## PC 18:0_20:4

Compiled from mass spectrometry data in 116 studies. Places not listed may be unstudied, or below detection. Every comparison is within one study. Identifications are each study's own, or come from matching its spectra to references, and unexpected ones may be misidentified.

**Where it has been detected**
- blood plasma (Homo sapiens): 21 studies
- liver (Mus musculus): 8 studies
- blood plasma (Mus musculus): 8 studies
- heart (Mus musculus): 4 studies
- blood serum (Mus musculus): 4 studies
- blood serum (Homo sapiens): 3 studies
- MDA-MB-231 cells (Homo sapiens): 3 studies
- MIA PaCa-2 cells (Homo sapiens): 3 studies
- A549 cells (Homo sapiens): 2 studies
- left ventricle (Homo sapiens): 2 studies
- PANC-1 cells (Homo sapiens): 2 studies
- brain (Mus musculus): 2 studies
- ear skin (Mus musculus): 2 studies
- skeletal muscle (Mus musculus): 2 studies
- white adipose tissue (Mus musculus): 2 studies
- cecal contents (Mus musculus): 2 studies
- bone marrow-derived macrophages (Mus musculus): 2 studies
- basal ganglia (Mus musculus): 2 studies
- cerebellum (Mus musculus): 2 studies
- cerebral cortex (Mus musculus): 2 studies
- hippocampus (Mus musculus): 2 studies
- hypothalamus (Mus musculus): 2 studies
- medulla (Mus musculus): 2 studies
- midbrain (Mus musculus): 2 studies
- olfactory bulb (Mus musculus): 2 studies
- pons (Mus musculus): 2 studies
- thalamus (Mus musculus): 2 studies
- CD8+ T cells (Mus musculus): 2 studies
- right ventricle (Ovis aries): 2 studies
- right ventricle (Rattus norvegicus): 2 studies
- blood plasma (Rattus norvegicus): 2 studies
- skeletal muscle (Bos taurus): 1 study
- MDCK cells (Canis lupus familiaris): 1 study
- 1771 cells (Canis lupus familiaris): 1 study
- 17CM98 cells (Canis lupus familiaris): 1 study
- Abram cells (Canis lupus familiaris): 1 study
- Angus cells (Canis lupus familiaris): 1 study
- Bliley cells (Canis lupus familiaris): 1 study
- C2 cells (Canis lupus familiaris): 1 study
- CML10C2 cells (Canis lupus familiaris): 1 study
- CML6M cells (Canis lupus familiaris): 1 study
- CMT12 cells (Canis lupus familiaris): 1 study
- CMT27 cells (Canis lupus familiaris): 1 study
- CTAC cells (Canis lupus familiaris): 1 study
- Cindy-HSA cells (Canis lupus familiaris): 1 study
- D17 cells (Canis lupus familiaris): 1 study
- DH82 cells (Canis lupus familiaris): 1 study
- Den-HSA cells (Canis lupus familiaris): 1 study
- Gracie cells (Canis lupus familiaris): 1 study
- HMPOS cells (Canis lupus familiaris): 1 study
- Jones cells (Canis lupus familiaris): 1 study
- Kinsey cells (Canis lupus familiaris): 1 study
- McKinley cells (Canis lupus familiaris): 1 study
- Moresco cells (Canis lupus familiaris): 1 study
- Nike cells (Canis lupus familiaris): 1 study
- OS24 cells (Canis lupus familiaris): 1 study
- OSA8 cells (Canis lupus familiaris): 1 study
- PARKS cells (Canis lupus familiaris): 1 study
- SB cells (Canis lupus familiaris): 1 study
- STSA-1 cells (Canis lupus familiaris): 1 study
- Tyler1 cells (Canis lupus familiaris): 1 study
- Tyler2 cells (Canis lupus familiaris): 1 study
- Yamane cells (Canis lupus familiaris): 1 study
- skeletal muscle (Danio rerio): 1 study
- whole body (Haemonchus contortus): 1 study
- HEK293 cells (Homo sapiens): 1 study
- dried blood spots (Homo sapiens): 1 study
- tongue (Homo sapiens): 1 study
- liver (Homo sapiens): 1 study
- dedifferentiated liposarcoma cells (Homo sapiens): 1 study
- subcutaneous adipose tissue (Homo sapiens): 1 study
- visceral adipose tissue (Homo sapiens): 1 study
- bone (Homo sapiens): 1 study
- fallopian tube epithelial cells (Homo sapiens): 1 study
- ovarian cancer cells (Homo sapiens): 1 study
- A549 cells (Homo sapiens with Rickettsia parkeri): 1 study
- umbilical cord blood plasma (Homo sapiens): 1 study
- HCT116 spheroids (Homo sapiens): 1 study
- HT-29 spheroids (Homo sapiens): 1 study
- cerebrospinal fluid (Homo sapiens): 1 study
- aortic valve (Homo sapiens): 1 study
- U2OS cells (Homo sapiens): 1 study
- MCF-7 cells (Homo sapiens): 1 study
- T-47D cells (Homo sapiens): 1 study
- Hep3B cells (Homo sapiens): 1 study
- RCC4 cells (Homo sapiens): 1 study
- dorsolateral prefrontal cortex (Homo sapiens): 1 study
- HT-1080 cells (Homo sapiens): 1 study
- MCF10A cells (Homo sapiens): 1 study
- brain (Mesocricetus auratus): 1 study
- C2C12 cells (Mus musculus): 1 study
- adrenal gland (Mus musculus): 1 study
- brown adipose tissue (Mus musculus): 1 study
- eye (Mus musculus): 1 study
- kidney (Mus musculus): 1 study
- small intestine (Mus musculus): 1 study
- testis (Mus musculus): 1 study
- cecal contents (Mus musculus with Clostridioides difficile): 1 study
- feces (Mus musculus): 1 study
- skin (Mus musculus): 1 study
- blood plasma (Mus musculus with Plasmodium chabaudi): 1 study
- cecum (Mus musculus with Escherichia coli): 1 study
- cecum (Mus musculus): 1 study
- retina (Mus musculus): 1 study
- spleen B cells (Mus musculus): 1 study
- embryonic fibroblasts (Mus musculus): 1 study
- cultured kidney cells (Mus musculus): 1 study
- colon contents (Mus musculus): 1 study
- lung (Mus musculus): 1 study
- lung (Mus musculus with Mycobacterium tuberculosis): 1 study
- adipose tissue (Mus musculus): 1 study
- colon mucosa (Mus musculus): 1 study
- inguinal adipose tissue (Mus musculus): 1 study
- perigonadal adipose tissue (Mus musculus): 1 study
- KPC cells (Mus musculus): 1 study
- proximal small intestine contents (Mus musculus): 1 study
- mid small intestine contents (Mus musculus): 1 study
- distal small intestine contents (Mus musculus): 1 study
- NIH-3T3 cells (Mus musculus): 1 study
- bone marrow myeloid cells (Mus musculus): 1 study
- heart ventricle (Mus musculus): 1 study
- liver tumor (Mus musculus): 1 study
- bronchoalveolar lavage fluid (Mus musculus): 1 study
- pancreatic tumor cancer cells (Mus musculus): 1 study
- cultured cells (Mycoplasma mycoides): 1 study
- white adipose tissue (Myotis lucifugus): 1 study
- blood serum (Rattus norvegicus): 1 study
- gastrocnemius muscle (Rattus norvegicus): 1 study
- heart (Rattus norvegicus): 1 study
- kidney (Rattus norvegicus): 1 study
- lung (Rattus norvegicus): 1 study
- liver (Rattus norvegicus): 1 study
- brown adipose tissue (Rattus norvegicus): 1 study
- white adipose tissue (Rattus norvegicus): 1 study
- optic chiasm (Xenopus laevis): 1 study
- optic tectum (Xenopus laevis): 1 study

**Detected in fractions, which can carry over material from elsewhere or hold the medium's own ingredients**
- skeletal muscle, mitochondria (Homo sapiens): 1 study
- endothelial cells, extracellular vesicles (Mus musculus): 1 study
- heart, mitochondria (Mus musculus): 1 study
- NIH-3T3 cells, nucleus (Mus musculus): 1 study
- NIH-3T3 cells, membranes (Mus musculus): 1 study
- skeletal muscle, mitochondria (Mus musculus): 1 study
- blood plasma, lipoprotein fractions (Mus musculus): 1 study
- kidney cortex, mitochondria (Rattus norvegicus): 1 study

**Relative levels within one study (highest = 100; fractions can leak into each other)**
- Mus musculus: olfactory bulb 100, hippocampus 96, basal ganglia 92, hypothalamus 84, down to medulla 41

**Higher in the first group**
- db/db diabetic vs db/m control, both at night (ZT17) — EDTA blood plasma of 10-month-old male db/db mice vs EDTA blood plasma of 10-month-old male db/m mice — 1.8x (n=3)
- high-fat diet vs chow diet, both with plain water — serum of adult male C57BL/6 mice — 2.4x (n=11)
- low-fiber purified diet vs chow, both with anti-PD-1 — serum of female C57BL/6J mice bearing subcutaneous tumors — 2.2x (n=8)
- acetylated LDL preload vs untreated — bone marrow-derived macrophages from male C57BL/6J mice — 1.9x (n=4)
- TLR3 ligand (48 h) vs untreated — bone marrow-derived macrophages from male C57BL/6J mice — 1.9x (n=4)
- TLR4 ligand (48 h) vs untreated — bone marrow-derived macrophages from male C57BL/6J mice — 1.5x (n=4)
- TLR3 ligand (24 h) vs untreated — bone marrow-derived macrophages differentiated in culture from C57BL/6J mice — 2.7x (n=4)
- TLR4 ligand (24 h) vs untreated — bone marrow-derived macrophages differentiated in culture from C57BL/6J mice — 2.1x (n=4)
- TLR3 ligand (48 h) vs untreated — bone marrow-derived macrophages differentiated in culture from C57BL/6J mice — 2x (n=4)
- TLR3 ligand (48 h) vs untreated, wild type — bone marrow-derived macrophages from C57BL/6J mice — 2.6x (n=3)
- TLR4 ligand (48 h) vs untreated, wild type — bone marrow-derived macrophages from C57BL/6J mice — 1.9x (n=4)
- TLR3 ligand (48 h) vs untreated — bone marrow-derived macrophages from C57BL/6J mice — 2.1x (n=4)
- TLR4 ligand (48 h) vs untreated, in MyD88 knockout — bone marrow-derived macrophages from C57BL/6J mice — 1.5x (n=4)
- interferon-beta vs untreated — bone marrow-derived macrophages from C57BL/6J mice, wild-type — 1.5x (n=4)
- TLR3 ligand vs untreated — bone marrow-derived macrophages from C57BL/6J mice, wild-type — 2.9x (n=4)
- TLR4 ligand plus interferon-gamma vs untreated — bone marrow-derived macrophages from C57BL/6J mice, wild-type — 2.4x (n=4)
- bleomycin (1 week) vs saline — bronchoalveolar lavage fluid of adult male C57BL/6 mice — 1.7x (n=6)
- Spade vs wild type at 10 weeks — ear skin of mice at 10 weeks of age — 2.2x (n=3)
- dilated cardiomyopathy vs non-transgenic, both on standard chow — ventricles of 26-week-old female mice — 1.6x (n=8)
- dilated cardiomyopathy vs non-transgenic, both on standard chow — ventricles of 26-week-old male mice — 1.6x (n=7)
- 12 weeks after Mycobacterium tuberculosis infection vs uninfected — lung of adult female BALB/c mice — 1.7x (n=5)
- omega-6/omega-3 ratio 10:1 vs 1:1 supplementation, in wild-type cells — human MCF-10A mammary epithelial cells — 2.1x (n=5)
- omega-6/omega-3 ratio 10:1 vs 1:1 supplementation, in PIK3CA H1047R/+ cells — human MCF-10A mammary epithelial cells — 2.2x (n=5)
- giredestrant (7 days) vs DMSO — human MCF-7 breast cancer cells — 4.1x (n=4)
- giredestrant (14 days) vs DMSO — human MCF-7 breast cancer cells — 4.8x (n=4)
- giredestrant (1 nM, 7 days) vs DMSO — human MCF-7 breast cancer cells — 3.5x (n=4)
- palbociclib (200 nM, 7 days) vs DMSO — human MCF-7 breast cancer cells — 1.7x (n=4)
- giredestrant plus palbociclib (7 days) vs DMSO — human MCF-7 breast cancer cells — 6.3x (n=4)
- valinomycin (10 µM, 48 h) vs vehicle — (peri)nuclear fraction of mouse NIH-3T3 fibroblasts — 5.9x (n=3)
- valinomycin (10 µM, 48 h) vs vehicle — non-nuclear membrane fraction of mouse NIH-3T3 fibroblasts — 4.9x (n=3)
- giredestrant (1 nM, 7 days) vs DMSO — human T-47D breast cancer cells — 2.2x (n=4)
- giredestrant plus palbociclib (7 days) vs DMSO — human T-47D breast cancer cells — 2.9x (n=4)
- diabetic kidney disease vs healthy control — urine of adult human donors — 5.9x (n=15)

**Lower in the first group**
- Fads2 knockout vs wild type — adrenal gland of 8-10 week old male C57BL/6J mice — 9.7x (n=3)
- swim training (4 weeks) vs non-swimming — blood plasma of adult male FVB/N mice — 1.6x (n=6)
- alkylglycerol diet vs standard chow, in dilated cardiomyopathy — blood plasma of 26-week-old female mice — 2.4x (n=7)
- alkylglycerol diet vs standard chow, in non-transgenic mice — blood plasma of 26-week-old female mice — 3.2x (n=11)
- alkylglycerol diet vs standard chow, in dilated cardiomyopathy — blood plasma of 26-week-old male mice — 1.7x (n=8)
- deoxycholic acid in drinking water vs plain water, both on chow diet — serum of adult male C57BL/6 mice — 2.5x (n=11)
- skeletonised bone after 219-872 days outdoors vs fresh bone before placement — anterior midshaft tibial cortical bone of human female body donors — 35x (n=4)
- TLR2 ligand (48 h) vs untreated — bone marrow-derived macrophages from male C57BL/6J mice — 2x (n=4)
- TLR7 ligand (48 h) vs untreated — bone marrow-derived macrophages from male C57BL/6J mice — 2.8x (n=4)
- TLR9 ligand (48 h) vs untreated — bone marrow-derived macrophages from male C57BL/6J mice — 2.5x (n=4)
- TLR2 ligand (48 h) vs untreated — bone marrow-derived macrophages differentiated in culture from C57BL/6J mice — 2x (n=4)
- TLR7 ligand (48 h) vs untreated — bone marrow-derived macrophages differentiated in culture from C57BL/6J mice — 1.9x (n=4)
- TLR9 ligand (48 h) vs untreated — bone marrow-derived macrophages differentiated in culture from C57BL/6J mice — 2.2x (n=4)
- TLR2 ligand (48 h) vs untreated, wild type — bone marrow-derived macrophages from C57BL/6J mice — 1.7x (n=4)
- TLR2 ligand (48 h) vs untreated, TRIF knockout — bone marrow-derived macrophages from C57BL/6J mice — 1.8x (n=4)
- TLR2 ligand (48 h) vs untreated — bone marrow-derived macrophages from C57BL/6J mice — 1.9x (n=4)
- TLR7 ligand (48 h) vs untreated — bone marrow-derived macrophages from C57BL/6J mice — 1.9x (n=4)
- TLR9 ligand (48 h) vs untreated — bone marrow-derived macrophages from C57BL/6J mice — 1.9x (n=4)
- interferon-gamma vs untreated, in IFNAR knockout cells — bone marrow-derived macrophages from C57BL/6J mice, IFNAR knockout — 1.8x (n=4)
- TLR4 ligand vs untreated, in IFNAR knockout cells — bone marrow-derived macrophages from C57BL/6J mice, IFNAR knockout — 2.1x (n=4)
- Fads2 knockout vs wild type — brain of 8-10 week old male C57BL/6J mice — 2x (n=3)
- Fads2 knockout vs wild type — brown adipose tissue of 8-10 week old male C57BL/6J mice — 9x (n=3)
- phosphoethanolamine (1 day) vs control medium — activated OT-I CD8+ T cells from mice expanded in culture — 2.3x (n=5)
- phosphoethanolamine (3 days) vs control medium — activated OT-I CD8+ T cells from mice expanded in culture — 1.9x (n=5)
- phosphoethanolamine (5 days) vs control medium — activated OT-I CD8+ T cells from mice expanded in culture — 2.6x (n=5)
- Fads2 knockout vs wild type — ear skin of 8-10 week old male C57BL/6J mice — 5.1x (n=3)
- Fads2 knockout vs wild type — eye of 8-10 week old male C57BL/6J mice — 3.9x (n=3)
- oleic acid (24 h) vs basal medium, in wild-type PNPLA3 cells — human Hep3B cells expressing wild-type PNPLA3 — 2.1x (n=12)
- oleic acid (24 h) vs basal medium, in PNPLA3(I148M) cells — human Hep3B cells expressing PNPLA3(I148M) — 2.1x (n=12)
- Fads2 knockout vs wild type — kidney of 8-10 week old male C57BL/6J mice — 5x (n=3)
- Fads2 knockout vs wild type — liver of 8-10 week old male C57BL/6J mice — 9.1x (n=3)
- ethanol binge (5 g/kg, 9 h) vs saline, fat-1 mice on a high-fat diet — liver of female fat-1 transgenic mice fed a high-fat diet — 1.9x (n=7)
- Zeb1 stable knockdown vs shCtrl control — human MDA-MB-231 breast cancer cells — 6.3x (n=9)
- gemcitabine-resistant vs control — human Panc1 pancreatic ductal adenocarcinoma cells — 2.6x (n=3)
- Fads2 knockout vs wild type — skeletal muscle of 8-10 week old male C57BL/6J mice — 3.5x (n=3)
- Fads2 knockout vs wild type — small intestine of 8-10 week old male C57BL/6J mice — 10x (n=3)
- Fads2 knockout vs wild type — testis of 8-10 week old male C57BL/6J mice — 15x (n=3)
- Alport syndrome vs diabetic kidney disease — urine of adult human donors — 4.4x (n=15)
- Fads2 knockout vs wild type — white adipose tissue of 8-10 week old male C57BL/6J mice — 6.3x (n=3)
- Scd1-defective (Scd1 ab-2J) vs wild type — white abdominal fat of 6-week-old male C57BL/6J mice — 1.6x (n=5)

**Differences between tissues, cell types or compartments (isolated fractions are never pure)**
- cerebellum vs cerebral cortex — brain regions of 92-week-old wild-type C57BL/6N mice — 1.7x lower (n=16)